## LOC123137891 – Methyltransferase type 11 domain-containing protein in Triticum aestivum

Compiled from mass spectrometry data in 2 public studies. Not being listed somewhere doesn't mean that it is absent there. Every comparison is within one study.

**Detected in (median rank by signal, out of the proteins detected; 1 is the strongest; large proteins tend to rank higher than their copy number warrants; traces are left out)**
• wheat flour  rank 750 of 1900 (1 study)
• sourdough bread (microbial community with Triticum aestivum)  rank 1000 of 1800 (1 study)
• sourdough (microbial community with Triticum aestivum)  rank 1400 of 2500 (1 study)
• leaf  rank 2200 of 4100 (1 study)